Arabidopsis thaliana Appr-1-p processing enzyme family protein (At2g40600)

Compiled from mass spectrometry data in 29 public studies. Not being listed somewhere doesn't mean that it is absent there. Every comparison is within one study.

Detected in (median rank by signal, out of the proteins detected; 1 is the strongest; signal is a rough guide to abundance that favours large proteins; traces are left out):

  leaf epidermis (Arabidopsis thaliana with Fusarium graminearum)	#930 of 3600 (1 study)
  seed	#1400 of 7800 (1 study)
  leaf epidermis	#1100 of 3700 (1 study)
  leaf	#1400 of 2800 (5 studies, 1000 to 1400)
  whole plant	#1800 of 4600 (4 studies, 1100 to 2500)
  cell suspension culture	#2200 of 4800 (1 study)
  seedling	#2300 of 5000 (9 studies, middle half 1200 to 2600)
  shoot	#2800 of 4800 (2 studies, 1600 to 3900)
  root	#3500 of 7100 (4 studies, 2500 to 5200)

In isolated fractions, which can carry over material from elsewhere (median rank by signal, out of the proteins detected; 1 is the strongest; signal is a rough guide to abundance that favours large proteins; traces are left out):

  hypocotyl, cytosol	#780 of 2900 (1 study)
  seed, monosomes	#1500 of 6300 (1 study)
  cell suspension culture, soluble fraction	#1600 of 6000 (1 study)

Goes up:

  pNHP1 line vs wild type, in leaves of 28-day-old Arabidopsis thaliana plants: 2.9x (n=3)
  pNHP2 line vs wild type, in leaves of 28-day-old Arabidopsis thaliana plants: 2.7x (n=3)
  Cvi-0 vs Col-0, imbibed seeds, monosomal fraction, in seeds of Arabidopsis thaliana accession Cvi-0 vs seeds of Arabidopsis thaliana accession Col-0: 2.4x (n=3)
  snap33-1 mutant vs wild type, in 12-day-old Arabidopsis thaliana seedlings: 1.7x (n=3)
  nitrogen starvation vs control with nitrogen, in Arabidopsis thaliana Col-0 plants: 1.6x (n=4)
  nitrogen starvation vs control with nitrogen, in atg5 knockout, in Arabidopsis thaliana plants: 1.8x (n=4)
  nitrogen starvation vs control with nitrogen, in atg7 knockout, in Arabidopsis thaliana plants: 2.1x (n=4)
  nitrogen starvation vs control with nitrogen, in atg8 nine-gene mutant, in Arabidopsis thaliana plants: 1.9x (n=4)